**PSPC1 Paraspeckle component 1 in Bos taurus [Q1LZD9]**

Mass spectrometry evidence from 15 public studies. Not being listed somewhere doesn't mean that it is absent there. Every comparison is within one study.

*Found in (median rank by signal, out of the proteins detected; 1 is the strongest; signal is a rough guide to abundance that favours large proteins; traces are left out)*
  testis — no. 600 of 4400 (1 study)
  myoblasts — no. 910 of 4800 (1 study)
  granulosa cells — no. 870 of 4100 (1 study)
  anterior pituitary — no. 930 of 3800 (1 study)
  blastocyst — no. 820 of 2200 (2 studies, 720 to 920)
  MDBK cells (Bos taurus with Caprine alphaherpesvirus 1) — no. 1000 of 3100 (1 study)
  MDBK cells — no. 1000 of 3100 (1 study)
  corpus luteum — no. 850 of 1700 (1 study)
  rumen epithelium — no. 1200 of 3000 (1 study)
  cumulus cells — no. 1000 of 2100 (1 study)
  submandibular gland — no. 1300 of 3100 (1 study)
  arcuate nucleus — no. 1500 of 4300 (1 study)
  endometrial epithelial cells — no. 990 of 1700 (1 study)
  kidney — no. 3700 of 5200 (1 study)

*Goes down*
  corpus luteum of German Fleckvieh dairy cows; pregnancy month >7 vs month 1-2: 2.2x (n=8)

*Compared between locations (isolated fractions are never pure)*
  Bos taurus decellularized extracellular matrix; endometrium vs oviduct: 1.6x higher (n=10)